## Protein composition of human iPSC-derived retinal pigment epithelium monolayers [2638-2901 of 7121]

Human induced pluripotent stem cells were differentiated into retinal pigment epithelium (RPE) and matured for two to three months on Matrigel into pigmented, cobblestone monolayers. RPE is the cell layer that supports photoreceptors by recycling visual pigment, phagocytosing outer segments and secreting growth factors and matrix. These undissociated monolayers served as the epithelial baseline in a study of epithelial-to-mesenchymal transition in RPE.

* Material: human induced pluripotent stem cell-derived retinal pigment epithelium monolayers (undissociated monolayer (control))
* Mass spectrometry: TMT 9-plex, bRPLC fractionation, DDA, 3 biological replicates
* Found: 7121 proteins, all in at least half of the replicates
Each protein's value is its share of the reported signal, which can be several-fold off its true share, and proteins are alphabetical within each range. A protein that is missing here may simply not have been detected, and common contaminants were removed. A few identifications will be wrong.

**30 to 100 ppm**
* AACS, Acetoacetyl-CoA synthetase
* AAMP, Angio-associated migratory cell protein
* ABCB10, ATP-binding cassette sub-family B member 10, mitochondrial
* ABI1, Abl interactor 1
* ACAD10, Acyl-CoA dehydrogenase family member 10
* ACADS, Short-chain specific acyl-CoA dehydrogenase, mitochondrial
* ACYP2, Acylphosphatase-2
* AGPAT1, 1-acyl-sn-glycerol-3-phosphate acyltransferase alpha
* AK4, Adenylate kinase 4, mitochondrial
* ALG9, Alpha-1,2-mannosyltransferase ALG9
* ANAPC7, Anaphase-promoting complex subunit 7
* ANKRD28, Serine/threonine-protein phosphatase 6 regulatory ankyrin repeat subunit A
* AP3S1, AP-3 complex subunit sigma-1
* APOOL, MICOS complex subunit MIC27
* ARHGAP17, Rho GTPase-activating protein 17
* ARHGAP35, Rho GTPase-activating protein 35
* ARHGEF12, Rho guanine nucleotide exchange factor 12
* ARHGEF2, Rho guanine nucleotide exchange factor 2
* ARHGEF37, Rho guanine nucleotide exchange factor 37
* ARMC10, Armadillo repeat-containing protein 10
* ASPSCR1, Tether containing UBX domain for GLUT4
* ATE1, Arginyl-tRNA--protein transferase 1
* ATG4B, Cysteine protease ATG4B
* ATOX1, Copper transport protein ATOX1
* BAG1, BAG family molecular chaperone regulator 1
* BAG3, BAG family molecular chaperone regulator 3
* BCR, Breakpoint cluster region protein
* BPHL, Serine hydrolase BPHL
* BRD3, Bromodomain-containing protein 3
* C17orf75, Protein Njmu-R1
* C2CD5, C2 domain-containing protein 5
* CAMK2G, Calcium/calmodulin-dependent protein kinase type II subunit gamma
* CAMSAP2, Calmodulin-regulated spectrin-associated protein 2
* CAPN5, Calpain-5
* CCDC127, Coiled-coil domain-containing protein 127
* CCDC6, Coiled-coil domain-containing protein 6
* CCDC9, Coiled-coil domain-containing protein 9
* CCNY, Cyclin-Y
* CD55, Complement decay-accelerating factor
* CDC16, Cell division cycle protein 16 homolog
* CDC27, Cell division cycle protein 27 homolog
* CDC73, Parafibromin
* CDK16, Cyclin-dependent kinase 16
* CDK5, Cyclin-dependent kinase 5
* CFDP1, Craniofacial development protein 1
* CHADL, Chondroadherin-like protein
* CHMP2B, Charged multivesicular body protein 2b
* CHTOP, Chromatin target of PRMT1 protein
* CLCN7, H(+)/Cl(-) exchange transporter 7
* CNOT3, CCR4-NOT transcription complex subunit 3
* CNPY4, Protein canopy homolog 4
* COG4, Conserved oligomeric Golgi complex subunit 4
* COL3A1, Collagen alpha-1(III) chain
* COL6A1, Collagen alpha-1(VI) chain
* CPD, Carboxypeptidase D
* CPSF1, Cleavage and polyadenylation specificity factor subunit 1
* CROT, Peroxisomal carnitine O-octanoyltransferase
* CRYZL1, Quinone oxidoreductase-like protein 1
* CSRP1, Cysteine and glycine-rich protein 1
* CSTF1, Cleavage stimulation factor subunit 1
* CTBP1, C-terminal-binding protein 1
* CTR9, RNA polymerase-associated protein CTR9 homolog
* CTSK, Cathepsin K
* CUL4A, Cullin-4A
* DCAF13, DDB1- and CUL4-associated factor 13
* DCTN3, Dynactin subunit 3
* DDX24, ATP-dependent RNA helicase DDX24
* DDX42, ATP-dependent RNA helicase DDX42
* DEK, Protein DEK
* DFFA, DNA fragmentation factor subunit alpha
* DMAC2L, ATP synthase subunit s, mitochondrial
* DNAAF5, Dynein axonemal assembly factor 5
* DNAJC1, DnaJ homolog subfamily C member 1
* DOCK5, Dedicator of cytokinesis protein 5
* DPCD, Protein DPCD
* DRG1, Developmentally-regulated GTP-binding protein 1
* EEFSEC, Selenocysteine-specific elongation factor
* EFL1, Elongation factor-like GTPase 1
* EFR3B, Protein EFR3 homolog B
* EHBP1, EH domain-binding protein 1
* EIF2D, Eukaryotic translation initiation factor 2D
* ELP2, Elongator complex protein 2
* ELP3, Elongator complex protein 3
* ERGIC1, Endoplasmic reticulum-Golgi intermediate compartment protein 1
* ERGIC3, Endoplasmic reticulum-Golgi intermediate compartment protein 3
* ERICH5, Glutamate-rich protein 5
* ERLEC1, Endoplasmic reticulum lectin 1
* ESYT2, Extended synaptotagmin-2
* EXOSC8, Exosome complex component RRP43
* F11R, Junctional adhesion molecule A
* FAM114A2, Protein FAM114A2
* FAM91A1, Protein FAM91A1
* FAT1, Protocadherin Fat 1
* FNTA, Protein farnesyltransferase/geranylgeranyltransferase type-1 subunit alpha
* FOLR1, Folate receptor alpha
* FSTL1, Follistatin-related protein 1
* GAR1, H/ACA ribonucleoprotein complex subunit 1
* GIT1, ARF GTPase-activating protein GIT1
* GLRX3, Glutaredoxin-3
* GNPAT, Dihydroxyacetone phosphate acyltransferase
* GOPC, Golgi-associated PDZ and coiled-coil motif-containing protein
* GPAA1, GPI-anchor transamidase component GPAA1
* GPC1, Glypican-1
* GRWD1, Glutamate-rich WD repeat-containing protein 1
* HDAC1, Histone deacetylase 1
* HERC4, Probable E3 ubiquitin-protein ligase HERC4
* HLA-B, HLA class I histocompatibility antigen, B alpha chain
* HMGB2, High mobility group protein B2
* HPS3, BLOC-2 complex member HPS3
* HS1BP3, HCLS1-binding protein 3
* IDS, Iduronate 2-sulfatase
* IFT27, Intraflagellar transport protein 27 homolog
* INSR, Insulin receptor
* ITGA7, Integrin alpha-7
* ITM2B, Integral membrane protein 2B
* ITPA, Inosine triphosphate pyrophosphatase
* KDM5C, Lysine-specific demethylase 5C
* KIF13A, Kinesin-like protein KIF13A
* KLC2, Kinesin light chain 2
* KLC4, Kinesin light chain 4
* L2HGDH, L-2-hydroxyglutarate dehydrogenase, mitochondrial
* LAMA1, Laminin subunit alpha-1
* LANCL2, LanC-like protein 2
* LARP4B, La-related protein 4B
* LAS1L, Ribosomal biogenesis protein LAS1L
* LRP2, Low-density lipoprotein receptor-related protein 2
* LTBP2, Latent-transforming growth factor beta-binding protein 2
* LTN1, E3 ubiquitin-protein ligase listerin
* LYN, Tyrosine-protein kinase Lyn
* MAB21L1, Putative nucleotidyltransferase MAB21L1
* MCM7, DNA replication licensing factor MCM7
* MDC1, Mediator of DNA damage checkpoint protein 1
* METTL3, N(6)-adenosine-methyltransferase catalytic subunit METTL3
* MLH1, DNA mismatch repair protein Mlh1
* MMAB, Corrinoid adenosyltransferase MMAB
* MON2, Protein MON2 homolog
* MRI1, Methylthioribose-1-phosphate isomerase
* MRPL12, Large ribosomal subunit protein bL12m
* MRPL48, Large ribosomal subunit protein mL48
* MRPS15, Small ribosomal subunit protein uS15m
* MSI1, RNA-binding protein Musashi homolog 1
* MTCH1, Mitochondrial carrier homolog 1
* MTMR1, Phosphatidylinositol-3-phosphate phosphatase MTMR1
* MTR, Methionine synthase
* NAA10, N-alpha-acetyltransferase 10
* NADK2, NAD kinase 2, mitochondrial
* NCAM1, Neural cell adhesion molecule 1
* NDRG1, Protein NDRG1
* NDRG2, Protein NDRG2
* NDUFA4, Cytochrome c oxidase subunit NDUFA4
* NDUFA8, NADH dehydrogenase [ubiquinone] 1 alpha subcomplex subunit 8
* NDUFB11, NADH dehydrogenase [ubiquinone] 1 beta subcomplex subunit 11, mitochondrial
* NDUFB9, NADH dehydrogenase [ubiquinone] 1 beta subcomplex subunit 9
* NEDD1, Protein NEDD1
* NEU1, Sialidase-1
* NF1, Neurofibromin
* NFKB1, Nuclear factor NF-kappa-B p105 subunit
* NFKB2, Nuclear factor NF-kappa-B p100 subunit
* NIF3L1, NIF3-like protein 1
* NLRP2, NACHT, LRR and PYD domains-containing protein 2
* NUDCD1, NudC domain-containing protein 1
* OCIAD1, OCIA domain-containing protein 1
* OCRL, Inositol polyphosphate 5-phosphatase OCRL
* P3H2, Prolyl 3-hydroxylase 2
* P3H3, Prolyl 3-hydroxylase 3
* PAF1, RNA polymerase II-associated factor 1 homolog
* PALLD, Palladin
* PCBP4, Poly(rC)-binding protein 4
* PCID2, PCI domain-containing protein 2
* PDGFRB, Platelet-derived growth factor receptor beta
* PES1, Pescadillo homolog
* PGAM5, Serine/threonine-protein phosphatase PGAM5, mitochondrial
* PGP, Glycerol-3-phosphate phosphatase
* PHF3, PHD finger protein 3
* PIP4K2A, Phosphatidylinositol 5-phosphate 4-kinase type-2 alpha
* PIP4P1, Type 1 phosphatidylinositol 4,5-bisphosphate 4-phosphatase
* PITHD1, PITH domain-containing protein 1
* PLXNB1, Plexin-B1
* POGLUT1, Protein O-glucosyltransferase 1
* POLDIP3, Polymerase delta-interacting protein 3
* POP1, Ribonucleases P/MRP protein subunit POP1
* PPFIA1, Liprin-alpha-1
* PPIL3, Peptidyl-prolyl cis-trans isomerase-like 3
* PPP4C, Serine/threonine-protein phosphatase 4 catalytic subunit
* PRKRA, Interferon-inducible double-stranded RNA-dependent protein kinase activator A
* PTPN13, Tyrosine-protein phosphatase non-receptor type 13
* PTRHD1, Putative peptidyl-tRNA hydrolase PTRHD1
* PYM1, Partner of Y14 and mago
* QRSL1, Glutamyl-tRNA(Gln) amidotransferase subunit A, mitochondrial
* RALA, Ras-related protein Ral-A
* RAP1A, Ras-related protein Rap-1A
* RASAL2, Ras GTPase-activating protein nGAP
* RBMS1, RNA-binding motif, single-stranded-interacting protein 1
* RDH13, Retinol dehydrogenase 13
* RENBP, N-acylglucosamine 2-epimerase
* RNF40, E3 ubiquitin-protein ligase BRE1B
* RPL22, Large ribosomal subunit protein eL22
* RPL27A, Large ribosomal subunit protein uL15
* RPL37A, Large ribosomal subunit protein eL43
* RRM2B, Ribonucleoside-diphosphate reductase subunit M2 B
* RRP1B, Ribosomal RNA processing protein 1 homolog B
* RTF1, RNA polymerase-associated protein RTF1 homolog
* RUSF1, RUS family member 1
* SCAF4, SR-related and CTD-associated factor 4
* SCLY, Selenocysteine lyase
* SEC14L2, SEC14-like protein 2
* SEC23B, Protein transport protein Sec23B
* SEC24B, Protein transport protein Sec24B
* SELENOH, Selenoprotein H
* SELENOW, Selenoprotein W
* SERPINE1, Plasminogen activator inhibitor 1
* SH3BGRL3, SH3 domain-binding glutamic acid-rich-like protein 3
* SHPK, Sedoheptulokinase
* SIRT5, NAD-dependent protein deacylase sirtuin-5, mitochondrial
* SLC20A2, Sodium-dependent phosphate transporter 2
* SLC38A10, Solute carrier family 38 member 10
* SLC44A2, Choline transporter-like protein 2
* SLC5A3, Sodium/myo-inositol cotransporter
* SLMAP, Sarcolemmal membrane-associated protein
* SLTM, SAFB-like transcription modulator
* SMC2, Structural maintenance of chromosomes protein 2
* SNRPA1, U2 small nuclear ribonucleoprotein A'
* SNRPD3, Small nuclear ribonucleoprotein Sm D3
* SNX17, Sorting nexin-17
* SORCS2, VPS10 domain-containing receptor SorCS2
* SPTLC2, Serine palmitoyltransferase 2
* SQLE, Squalene monooxygenase
* SRP19, Signal recognition particle 19 kDa protein
* SRSF10, Serine/arginine-rich splicing factor 10
* SRSF11, Serine/arginine-rich splicing factor 11
* STAM2, Signal transducing adapter molecule 2
* STK38L, Serine/threonine-protein kinase 38-like
* SUOX, Sulfite oxidase, mitochondrial
* TAOK1, Serine/threonine-protein kinase TAO1
* TBC1D2, TBC1 domain family member 2A
* TEX10, Testis-expressed protein 10
* TMEM109, Voltage-gated monoatomic cation channel TMEM109
* TMEM245, Transmembrane protein 245
* TMT1A, Thiol S-methyltransferase TMT1A
* TNS1, Tensin-1
* TP53BP2, Apoptosis-stimulating of p53 protein 2
* TPD52L1, Tumor protein D53
* TRIP6, Thyroid receptor-interacting protein 6
* TRMT112, Multifunctional methyltransferase subunit TRM112-like protein
* TRNT1, CCA tRNA nucleotidyltransferase 1, mitochondrial
* TSR1, Pre-rRNA-processing protein TSR1 homolog
* TTC19, Tetratricopeptide repeat protein 19, mitochondrial
* TXNDC12, Thioredoxin domain-containing protein 12
* UBE2H, Ubiquitin-conjugating enzyme E2 H
* UBE2L6, Ubiquitin/ISG15-conjugating enzyme E2 L6
* UBE2M, NEDD8-conjugating enzyme Ubc12
* UBE4B, Ubiquitin conjugation factor E4 B
* UBQLN1, Ubiquilin-1
* UBQLN2, Ubiquilin-2
* UBQLN4, Ubiquilin-4
* UFSP2, Ufm1-specific protease 2
* VPS11, Vacuolar protein sorting-associated protein 11 homolog
* VPS52, Vacuolar protein sorting-associated protein 52 homolog
* WASHC3, WASH complex subunit 3
* WFIKKN2, WAP, Kazal, immunoglobulin, Kunitz and NTR domain-containing protein 2
* WNK2, Serine/threonine-protein kinase WNK2
* XPNPEP3, Xaa-Pro aminopeptidase 3
* YME1L1, ATP-dependent zinc metalloprotease YME1L1
* ZC3HAV1, Zinc finger CCCH-type antiviral protein 1